hmp-1 – Alpha-catenin-like protein hmp-1 in Caenorhabditis elegans [P90947]

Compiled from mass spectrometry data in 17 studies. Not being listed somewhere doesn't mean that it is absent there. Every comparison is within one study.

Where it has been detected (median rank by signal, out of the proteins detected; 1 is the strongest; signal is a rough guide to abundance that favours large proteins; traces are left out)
young adult  no. 1100 of 5200 (2 studies, 830 to 1300)
embryo  no. 880 of 1900 (1 study)
whole animal  no. 2400 of 5500 (2 studies, 2400 to 2500)
larva  no. 2100 of 3300 (1 study)
whole organism  no. 2600 of 4800 (4 studies, 2300 to 2800)
whole body  no. 2900 of 5300 (4 studies, 1700 to 4300)

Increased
day 6 vs day 0, wild type, in insoluble protein aggregates from Caenorhabditis elegans: 2.3-fold (n=3)
ufd-3 mutant vs wild type, in whole Caenorhabditis elegans worms: 1.9-fold (n=3)
adult day 12 vs adult day 2, both control RNAi, in whole adult Caenorhabditis elegans worms fed E. coli HT115: 2.1-fold (n=5)

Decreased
added Sip1 vs no added chaperone, in insoluble fraction of lysate from non-synchronized hsp-17 deletion Caenorhabditis elegans heated at 37 °C: 2.7-fold (n=4)

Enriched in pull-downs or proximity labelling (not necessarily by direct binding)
GCN-1 pull-down vs N2 control, in GFP-Trap pull-downs from Caenorhabditis elegans: 3.4-fold (n=3)
Sip1 pull-down vs pre-immune serum control, at 20 °C, in antiserum co-immunoprecipitations from lysate of mixed-stage Caenorhabditis elegans worms: 4.3-fold (n=3)
Hsp16.2 pull-down vs pre-immune serum control, at 20 °C, in antiserum co-immunoprecipitations from lysate of mixed-stage Caenorhabditis elegans worms: 7-fold (n=3)